# Rhodotorula toruloides RHTO_02327 DNA helicase [M7XLG2]

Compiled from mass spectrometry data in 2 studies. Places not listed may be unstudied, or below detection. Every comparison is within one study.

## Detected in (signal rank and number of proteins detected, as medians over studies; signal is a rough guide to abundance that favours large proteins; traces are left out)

- cultured cells [#1500 of 2600 (2 studies, 1200 to 1800)]

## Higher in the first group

- adapted strain with 20 mmol/L H2O2 (171 h) vs parental strain without H2O2 (168 h), both in late stationary phase [Rhodotorula toruloides cells grown on xylose in batch bioreactors]: 2.6x (n=3)

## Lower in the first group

- 120 h stationary phase vs 48 h exponential phase [Rhodotorula toruloides cells grown on xylose in batch bioreactors]: 3.9x (n=3)
- 168 h late stationary phase vs 48 h exponential phase [Rhodotorula toruloides cells grown on xylose in batch bioreactors]: 13x (n=3)